**SUGT1 (SGT1 homolog, MIS12 kinetochore complex assembly cochaperone), Sus scrofa [A0A286ZQC1]**

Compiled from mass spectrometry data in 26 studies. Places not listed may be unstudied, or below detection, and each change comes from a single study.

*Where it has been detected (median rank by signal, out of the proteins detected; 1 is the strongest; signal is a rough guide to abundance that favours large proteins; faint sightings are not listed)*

• oocytes; rank 270 of 1700 (1 study)
• pituitary gland; rank 620 of 6400 (1 study)
• breast; rank 400 of 2200 (1 study)
• cerebral cortex; rank 600 of 4600 (1 study)
• pancreatic ductal organoids; rank 820 of 8300 (1 study)
• caudate nucleus; rank 700 of 5100 (1 study)
• heart left ventricle; rank 620 of 3500 (1 study)
• endometrium; rank 820 of 5100 (1 study)
• anterior pituitary cells; rank 1100 of 6400 (1 study)
• stomach pylorus; rank 760 of 3000 (1 study)
• stomach fundus; rank 680 of 2400 (1 study)
• jejunum; rank 900 of 3500 (1 study)
• longissimus dorsi muscle; rank 1100 of 5100 (1 study)
• peripheral blood mononuclear cells; rank 860 of 2800 (1 study)
• lung lower lobe; rank 1100 of 3200 (1 study)
• liver; rank 1500 of 5600 (1 study)
• pancreas; rank 1600 of 6500 (2 studies, 1300 to 2000)
• lung upper lobe; rank 1200 of 2900 (1 study)
• sperm; rank 910 of 1800 (1 study)
• lung; rank 1100 of 2400 (1 study)
• sperm; rank 940 of 1700 (1 study)
• IPEC-J2 cells (Sus scrofa with Salmonella enterica); rank 1100 of 2100 (1 study)
• airway leukocytes; rank 1200 of 2400 (1 study)
• IPEC-J2 cells; rank 1100 of 2000 (1 study)
• granulosa cells; rank 1600 of 3700 (2 studies, 1100 to 2100)
• skeletal muscle; rank 1400 of 3000 (1 study)
• fermented sausage (Sus scrofa with Lactococcus lactis); rank 1200 of 1900 (1 study)
• lung; rank 1900 of 4600 (1 study)
• distal colon; rank 1600 of 3200 (1 study)
• duodenum; rank 1800 of 3500 (1 study)
• cecum; rank 2200 of 3500 (1 study)
• kidney; rank 2100 of 3300 (1 study)
• proximal colon; rank 2200 of 3500 (1 study)

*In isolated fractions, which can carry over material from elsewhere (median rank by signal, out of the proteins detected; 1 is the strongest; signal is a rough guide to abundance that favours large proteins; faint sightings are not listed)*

• breast, decellularized extracellular matrix; rank 55 of 1300 (1 study)

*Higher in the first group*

• 240 days vs 60 days of age [backfat of Ningxiang barrow pigs]: 2x (n=3)
• 6 months vs 0 months old, large-body Lijiang pigs [longissimus dorsi muscle of large-body Lijiang pigs]: 1.6x (n=3)
• 6 months vs 0 months old, small-body Lijiang pigs [longissimus dorsi muscle of small-body Lijiang pigs]: 2x (n=3)